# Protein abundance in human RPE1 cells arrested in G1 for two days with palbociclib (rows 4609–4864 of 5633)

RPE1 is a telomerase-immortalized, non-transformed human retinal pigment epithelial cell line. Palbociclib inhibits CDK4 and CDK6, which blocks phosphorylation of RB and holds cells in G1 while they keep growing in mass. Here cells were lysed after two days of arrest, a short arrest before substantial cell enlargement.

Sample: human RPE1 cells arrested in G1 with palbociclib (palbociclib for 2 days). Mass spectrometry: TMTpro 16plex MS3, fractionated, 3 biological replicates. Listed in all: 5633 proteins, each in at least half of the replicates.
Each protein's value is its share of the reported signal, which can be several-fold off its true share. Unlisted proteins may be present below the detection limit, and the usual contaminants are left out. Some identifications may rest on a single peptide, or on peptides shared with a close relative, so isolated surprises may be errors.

gene,protein id,name,amount (ppm)
MCAT,Q8IVS2,"Malonyl-CoA-acyl carrier protein transacylase, mitochondrial",5
APBB2,Q92870,Amyloid beta precursor protein binding family B member 2,5
UNC13B,O14795,Protein unc-13 homolog B,5
GMEB2,Q9UKD1,Glucocorticoid modulatory element-binding protein 2,5
TRAF6,Q9Y4K3,TNF receptor-associated factor 6,5
LSM14B,Q9BX40,Protein LSM14 homolog B,5
MRPL52,Q86TS9,Large ribosomal subunit protein mL52,4.9
FAT1,Q14517,Protocadherin Fat 1,4.9
METTL2B,Q6P1Q9,tRNA N(3)-cytidine methyltransferase METTL2B,4.9
MEGF6,O75095,Multiple epidermal growth factor-like domains protein 6,4.9
CHST7,Q9NS84,Carbohydrate sulfotransferase 7,4.9
SLC25A32,Q9H2D1,Solute carrier family 25 member 32,4.9
RFC1,P35251,Replication factor C subunit 1,4.9
TRIM4,Q9C037,E3 ubiquitin-protein ligase TRIM4,4.9
THEM6,Q8WUY1,Protein THEM6,4.9
TOR1B,O14657,Torsin-1B,4.9
NBEA,Q8NFP9,Neurobeachin,4.9
BARGIN,Q6ZT62,Bargin,4.9
MGAT4B,Q9UQ53,"Alpha-1,3-mannosyl-glycoprotein 4-beta-N-acetylglucosaminyltransferase B",4.9
B4GALT7,Q9UBV7,"Beta-1,4-galactosyltransferase 7",4.9
CWC27,Q6UX04,Spliceosome-associated protein CWC27 homolog,4.8
RNF31,Q96EP0,E3 ubiquitin-protein ligase RNF31,4.8
CARNMT1,Q8N4J0,Carnosine N-methyltransferase,4.8
SYF2,O95926,Pre-mRNA-splicing factor SYF2,4.8
GATB,O75879,"Glutamyl-tRNA(Gln) amidotransferase subunit B, mitochondrial",4.8
MIB1,Q86YT6,E3 ubiquitin-protein ligase MIB1,4.8
TMEM9,Q9P0T7,Proton-transporting V-type ATPase complex assembly regulator TMEM9,4.8
STX16,O14662,Syntaxin-16,4.8
DYRK1A,Q13627,Dual specificity tyrosine-phosphorylation-regulated kinase 1A,4.8
APAF1,O14727,Apoptotic protease-activating factor 1,4.8
FSD1,Q9BTV5,Fibronectin type III and SPRY domain-containing protein 1,4.8
CPNE8,Q86YQ8,Copine-8,4.8
FASTKD2,Q9NYY8,"FAST kinase domain-containing protein 2, mitochondrial",4.8
RRP7BP,Q9NSQ0,Putative ribosomal RNA-processing protein 7 homolog B,4.8
NARS2,Q96I59,Asparaginyl-tRNA synthetase,4.8
DAGLB,Q8NCG7,Diacylglycerol lipase-beta,4.8
FAM177A1,Q8N128,Protein FAM177A1,4.7
RHOB,P62745,Rho-related GTP-binding protein RhoB,4.7
FCF1,Q9Y324,rRNA-processing protein FCF1 homolog,4.7
KGD4,P82909,Alpha-ketoglutarate dehydrogenase component 4,4.7
MSRB3,Q8IXL7,Methionine-R-sulfoxide reductase B3,4.7
ANAPC10,Q9UM13,Anaphase-promoting complex subunit 10,4.7
NFIC,P08651,Nuclear factor 1 C-type,4.7
ZFYVE16,Q7Z3T8,Zinc finger FYVE domain-containing protein 16,4.7
CYB561D2,O14569,Transmembrane reductase CYB561D2,4.7
FAM120B,Q96EK7,Constitutive coactivator of peroxisome proliferator-activated receptor gamma,4.6
UHRF2,Q96PU4,E3 ubiquitin-protein ligase UHRF2,4.6
TOE1,Q96GM8,Target of EGR1 protein 1,4.6
LIG1,P18858,DNA ligase 1,4.6
CDKN2AIPNL,Q96HQ2,CDKN2AIP N-terminal-like protein,4.6
DVL3,Q92997,Segment polarity protein dishevelled homolog DVL-3,4.6
ANKS1A,Q92625,Ankyrin repeat and SAM domain-containing protein 1A,4.6
PLCD3,Q8N3E9,"1-phosphatidylinositol 4,5-bisphosphate phosphodiesterase delta-3",4.6
OARD1,Q9Y530,ADP-ribose glycohydrolase OARD1,4.6
NDUFAF4,Q9P032,NADH dehydrogenase [ubiquinone] 1 alpha subcomplex assembly factor 4,4.6
ABCB6,Q9NP58,ATP-binding cassette sub-family B member 6,4.6
ISCA1,Q9BUE6,"Iron-sulfur cluster assembly 1 homolog, mitochondrial",4.6
ZNF428,Q96B54,Zinc finger protein 428,4.6
ACTR8,Q9H981,Actin-related protein 8,4.6
ZMYM3,Q14202,Zinc finger MYM-type protein 3,4.5
CEP55,Q53EZ4,Centrosomal protein of 55 kDa,4.5
ZFP36L2,P47974,mRNA decay activator protein ZFP36L2,4.5
TSC1,Q92574,Hamartin,4.5
WRNIP1,Q96S55,ATPase WRNIP1,4.5
IQSEC1,Q6DN90,IQ motif and SEC7 domain-containing protein 1,4.5
ZFAND5,O76080,AN1-type zinc finger protein 5,4.5
PEX1,O43933,Peroxisomal ATPase PEX1,4.5
TUT4,Q5TAX3,Terminal uridylyltransferase 4,4.5
DOLPP1,Q86YN1,Dolichyldiphosphatase 1,4.5
LETMD1,Q6P1Q0,LETM1 domain-containing protein 1,4.5
COMMD7,Q86VX2,COMM domain-containing protein 7,4.5
IBTK,Q9P2D0,Inhibitor of Bruton tyrosine kinase,4.5
XPO6,Q96QU8,Exportin-6,4.5
NHEJ1,Q9H9Q4,Non-homologous end-joining factor 1,4.5
BCL9L,Q86UU0,B-cell CLL/lymphoma 9-like protein,4.5
RBPJ,Q06330,Recombining binding protein suppressor of hairless,4.5
ERMP1,Q7Z2K6,Endoplasmic reticulum metallopeptidase 1,4.4
TRIM5,Q9C035,Tripartite motif-containing protein 5,4.4
TBCK,Q8TEA7,TBC domain-containing protein kinase-like protein,4.4
FBXW11,Q9UKB1,F-box/WD repeat-containing protein 11,4.4
CCNT2,O60583,Cyclin-T2,4.4
ELOF1,P60002,Transcription elongation factor 1 homolog,4.4
PTPRA,P18433,Receptor-type tyrosine-protein phosphatase alpha,4.4
VPS37A,Q8NEZ2,Vacuolar protein sorting-associated protein 37A,4.4
C1orf122,Q6ZSJ8,Uncharacterized protein C1orf122,4.4
CIAO2B,Q9Y3D0,Cytosolic iron-sulfur assembly component 2B,4.4
BORCS5,Q969J3,BLOC-1-related complex subunit 5,4.4
NFX1,Q12986,Transcriptional repressor NF-X1,4.3
NXN,Q6DKJ4,Nucleoredoxin,4.3
TBC1D9,Q6ZT07,TBC1 domain family member 9,4.3
SLC39A13,Q96H72,Zinc transporter ZIP13,4.3
POLG2,Q9UHN1,DNA polymerase subunit gamma-2,4.3
REPS1,Q96D71,RalBP1-associated Eps domain-containing protein 1,4.3
SIPA1,Q96FS4,Signal-induced proliferation-associated protein 1,4.3
POMP,Q9Y244,Proteasome maturation protein,4.3
NAB2,Q15742,NGFI-A-binding protein 2,4.3
TTC28,Q96AY4,Tetratricopeptide repeat protein 28,4.3
ITGA1,P56199,Integrin alpha-1,4.3
KCTD3,Q9Y597,BTB/POZ domain-containing protein KCTD3,4.3
WARS2,Q9UGM6,"Tryptophan--tRNA ligase, mitochondrial",4.3
FAM120C,Q9NX05,Constitutive coactivator of PPAR-gamma-like protein 2,4.3
CROT,Q9UKG9,Peroxisomal carnitine O-octanoyltransferase,4.3
ACYP2,P14621,Acylphosphatase-2,4.3
ZNF185,O15231,Zinc finger protein 185,4.3
MRM1,Q6IN84,"rRNA methyltransferase 1, mitochondrial",4.3
ENSA,O43768,Alpha-endosulfine,4.3
SCRN2,Q96FV2,Secernin-2,4.3
PPP3CB,P16298,Serine/threonine-protein phosphatase 2B catalytic subunit beta isoform,4.3
MIF4GD,A9UHW6,MIF4G domain-containing protein,4.3
ACAD10,Q6JQN1,Acyl-CoA dehydrogenase family member 10,4.3
DCUN1D3,Q8IWE4,DCN1-like protein 3,4.2
COBLL1,Q53SF7,Cordon-bleu protein-like 1,4.2
PALM,O75781,Paralemmin-1,4.2
ZMYND8,Q9ULU4,MYND-type zinc finger-containing chromatin reader ZMYND8,4.2
PHACTR2,O75167,Phosphatase and actin regulator 2,4.2
TSC2,P49815,Tuberin,4.2
C2CD5,Q86YS7,C2 domain-containing protein 5,4.2
AGFG2,O95081,Arf-GAP domain and FG repeat-containing protein 2,4.2
IDS,P22304,Iduronate 2-sulfatase,4.2
SLC30A9,Q6PML9,"Proton-coupled zinc antiporter SLC30A9, mitochondrial",4.2
NADSYN1,Q6IA69,Glutamine-dependent NAD(+) synthetase,4.2
RAB11A,P62491,Ras-related protein Rab-11A,4.2
CBS,P35520,Cystathionine beta-synthase,4.2
CTU2,Q2VPK5,Cytoplasmic tRNA 2-thiolation protein 2,4.2
ARFGEF3,Q5TH69,Brefeldin A-inhibited guanine nucleotide-exchange protein 3,4.2
CPTP,Q5TA50,Ceramide-1-phosphate transfer protein,4.2
ITPRIP,Q8IWB1,"Inositol 1,4,5-trisphosphate receptor-interacting protein",4.1
GALNS,P34059,N-acetylgalactosamine-6-sulfatase,4.1
NUBPL,Q8TB37,Iron-sulfur cluster transfer protein NUBPL,4.1
USP19,O94966,Ubiquitin carboxyl-terminal hydrolase 19,4.1
DGKB,Q9Y6T7,Diacylglycerol kinase beta,4.1
DTNBP1,Q96EV8,Dysbindin,4.1
KIF21B,O75037,Kinesin-like protein KIF21B,4.1
CMTM3,Q96MX0,CKLF-like MARVEL transmembrane domain-containing protein 3,4.1
RND3,P61587,Rho-related GTP-binding protein RhoE,4.1
NOL10,Q9BSC4,Nucleolar protein 10,4.1
KYAT1,Q16773,Kynurenine--oxoglutarate transaminase 1,4.1
OXSM,Q9NWU1,"3-oxoacyl-[acyl-carrier-protein] synthase, mitochondrial",4.1
CCDC134,Q9H6E4,Coiled-coil domain-containing protein 134,4.1
MVB12A,Q96EY5,Multivesicular body subunit 12A,4.1
RNF7,Q9UBF6,RING-box protein 2,4.1
TMEM35A,Q53FP2,Novel acetylcholine receptor chaperone,4.1
FAM107B,Q9H098,Protein FAM107B,4.1
PIP5K1A,Q99755,Phosphatidylinositol 4-phosphate 5-kinase type-1 alpha,4.1
ZDHHC20,Q5W0Z9,Palmitoyltransferase ZDHHC20,4.1
STX8,Q9UNK0,Syntaxin-8,4.1
DERPC,P0CG12,Decreased expression in renal and prostate cancer protein,4
CDR2,Q01850,Cerebellar degeneration-related protein 2,4
SIPA1L1,O43166,Signal-induced proliferation-associated 1-like protein 1,4
CLN6,Q9NWW5,Ceroid-lipofuscinosis neuronal protein 6,4
SNX24,Q9Y343,Sorting nexin-24,4
ZNHIT2,Q9UHR6,Zinc finger HIT domain-containing protein 2,4
FNBP4,Q8N3X1,Formin-binding protein 4,4
CHCHD1,Q96BP2,Small ribosomal subunit protein mS37,4
TNFRSF10D,Q9UBN6,Tumor necrosis factor receptor superfamily member 10D,4
USP33,Q8TEY7,Ubiquitin carboxyl-terminal hydrolase 33,4
JUNB,P17275,Transcription factor JunB,4
LIMS2,Q7Z4I7,LIM and senescent cell antigen-like-containing domain protein 2,4
RAB27B,O00194,Ras-related protein Rab-27B,4
MAX,P61244,Protein max,4
ORAI1,Q96D31,Calcium release-activated calcium channel protein 1,4
CYLD,Q9NQC7,Ubiquitin carboxyl-terminal hydrolase CYLD,3.9
HEATR6,Q6AI08,HEAT repeat-containing protein 6,3.9
PTGIS,Q16647,Prostacyclin synthase,3.9
RAB2B,Q8WUD1,Ras-related protein Rab-2B,3.9
ANKRD1,Q15327,Ankyrin repeat domain-containing protein 1,3.9
IRS2,Q9Y4H2,Insulin receptor substrate 2,3.9
NOP10,Q9NPE3,H/ACA ribonucleoprotein complex subunit 3,3.9
CHPF2,Q9P2E5,Chondroitin sulfate glucuronyltransferase,3.9
CTSL,P07711,Procathepsin L,3.9
NUDCD2,Q8WVJ2,NudC domain-containing protein 2,3.9
FOXK2,Q01167,Forkhead box protein K2,3.9
FBXO21,O94952,F-box only protein 21,3.8
CLU,P10909,Clusterin,3.8
TRAF7,Q6Q0C0,E3 ubiquitin-protein ligase TRAF7,3.8
RCL1,Q9Y2P8,RNA 3'-terminal phosphate cyclase-like protein,3.8
OTULIN,Q96BN8,Ubiquitin thioesterase otulin,3.8
ATPAF2,Q8N5M1,ATP synthase mitochondrial F1 complex assembly factor 2,3.8
MRPL50,Q8N5N7,Large ribosomal subunit protein mL50,3.8
PDCD2L,Q9BRP1,Programmed cell death protein 2-like,3.8
ATP9B,O43861,Probable phospholipid-transporting ATPase IIB,3.8
TOM1L1,O75674,TOM1-like protein 1,3.8
CRYBG3,Q68DQ2,Very large A-kinase anchor protein,3.8
MAN1A1,P33908,"Mannosyl-oligosaccharide 1,2-alpha-mannosidase IA",3.8
TGFB1,P01137,Transforming growth factor beta-1 proprotein,3.8
WDHD1,O75717,WD repeat and HMG-box DNA-binding protein 1,3.8
UFM1,P61960,Ubiquitin-fold modifier 1,3.8
SNX7,Q9UNH6,Sorting nexin-7,3.8
YEATS4,O95619,YEATS domain-containing protein 4,3.8
TMUB2,Q71RG4,Transmembrane and ubiquitin-like domain-containing protein 2,3.8
IQCJ-SCHIP1,B3KU38,IQCJ-SCHIP1 readthrough transcript protein,3.8
ACVR1,Q04771,Activin receptor type-1,3.7
FOXP1,Q9H334,Forkhead box protein P1,3.7
LRRC20,Q8TCA0,Leucine-rich repeat-containing protein 20,3.7
ZCCHC17,Q9NP64,Zinc finger CCHC domain-containing protein 17,3.7
MTERF3,Q96E29,"Transcription termination factor 3, mitochondrial",3.7
TTI2,Q6NXR4,TELO2-interacting protein 2,3.7
MBOAT2,Q6ZWT7,Membrane-bound glycerophospholipid O-acyltransferase 2,3.7
ISOC2,Q96AB3,Isochorismatase domain-containing protein 2,3.7
PRXL2C,Q7RTV5,Peroxiredoxin-like 2C,3.7
WDR4,P57081,tRNA (guanine-N(7)-)-methyltransferase non-catalytic subunit WDR4,3.7
COMTD1,Q86VU5,Catechol O-methyltransferase domain-containing protein 1,3.7
AMOTL2,Q9Y2J4,Angiomotin-like protein 2,3.7
SUCO,Q9UBS9,SUN domain-containing ossification factor,3.7
ADAM15,Q13444,Disintegrin and metalloproteinase domain-containing protein 15,3.7
KDM5C,P41229,Lysine-specific demethylase 5C,3.7
FRG1,Q14331,Protein FRG1,3.7
STK4,Q13043,Serine/threonine-protein kinase 4,3.7
ITGB8,P26012,Integrin beta-8,3.6
RGS20,O76081,Regulator of G-protein signaling 20,3.6
ZBTB20,Q9HC78,Zinc finger and BTB domain-containing protein 20,3.6
COMMD5,Q9GZQ3,COMM domain-containing protein 5,3.6
MICALL2,Q8IY33,MICAL-like protein 2,3.6
MRM3,Q9HC36,"rRNA methyltransferase 3, mitochondrial",3.6
FZD6,O60353,Frizzled-6,3.6
ERG28,Q9UKR5,Ergosterol biosynthetic protein 28 homolog,3.6
PLSCR3,Q9NRY6,Phospholipid scramblase 3,3.6
LIX1L,Q8IVB5,LIX1-like protein,3.6
L2HGDH,Q9H9P8,"L-2-hydroxyglutarate dehydrogenase, mitochondrial",3.6
INTS4,Q96HW7,Integrator complex subunit 4,3.6
YAP1,P46937,Transcriptional coactivator YAP1,3.6
FUT11,Q495W5,GDP-fucose protein O-fucosyltransferase 4,3.6
SLC29A1,Q99808,Equilibrative nucleoside transporter 1,3.6
KIAA0319L,Q8IZA0,Dyslexia-associated protein KIAA0319-like protein,3.6
TXNL4A,P83876,Thioredoxin-like protein 4A,3.6
DPP4,P27487,Dipeptidyl peptidase 4,3.5
TSC22D2,O75157,TSC22 domain family protein 2,3.5
MTHFR,P42898,Methylenetetrahydrofolate reductase (NADPH),3.5
PBK,Q96KB5,Lymphokine-activated killer T-cell-originated protein kinase,3.5
PTS,Q03393,6-pyruvoyl tetrahydrobiopterin synthase,3.5
KTI12,Q96EK9,Protein KTI12 homolog,3.5
SMG6,Q86US8,Telomerase-binding protein EST1A,3.5
COMMD9,Q9P000,COMM domain-containing protein 9,3.5
DHX40,Q8IX18,Probable ATP-dependent RNA helicase DHX40,3.5
SSH1,Q8WYL5,Protein phosphatase Slingshot homolog 1,3.5
ZGPAT,Q8N5A5,Zinc finger CCCH-type with G patch domain-containing protein,3.5
FUNDC2,Q9BWH2,FUN14 domain-containing protein 2,3.5
VAMP5,O95183,Vesicle-associated membrane protein 5,3.4
NSUN4,Q96CB9,5-cytosine rRNA methyltransferase NSUN4,3.4
ARL6IP6,Q8N6S5,ADP-ribosylation factor-like protein 6-interacting protein 6,3.4
DDX52,Q9Y2R4,Probable ATP-dependent RNA helicase DDX52,3.4
INPP4A,Q96PE3,Inositol polyphosphate-4-phosphatase type I A,3.4
CCDC144BP,Q3MJ40,Putative coiled-coil domain-containing protein 144B,3.4
C6orf47,O95873,Uncharacterized protein C6orf47,3.4
IFT20,Q8IY31,Intraflagellar transport protein 20 homolog,3.4
PEX16,Q9Y5Y5,Peroxisomal membrane protein PEX16,3.4
DHODH,Q02127,"Dihydroorotate dehydrogenase (quinone), mitochondrial",3.4
MT-ND2,P03891,NADH-ubiquinone oxidoreductase chain 2,3.4
TWSG1,Q9GZX9,Twisted gastrulation protein homolog 1,3.4
CFAP298,P57076,Cilia- and flagella-associated protein 298,3.4
LIMK1,P53667,LIM domain kinase 1,3.4
TRAPPC10,P48553,Trafficking protein particle complex subunit 10,3.4
MAP3K6,O95382,Mitogen-activated protein kinase kinase kinase 6,3.4
YIPF4,Q9BSR8,Protein YIPF4,3.4
EIPR1,Q53HC9,EARP and GARP complex-interacting protein 1,3.3
TIMP1,P01033,Metalloproteinase inhibitor 1,3.3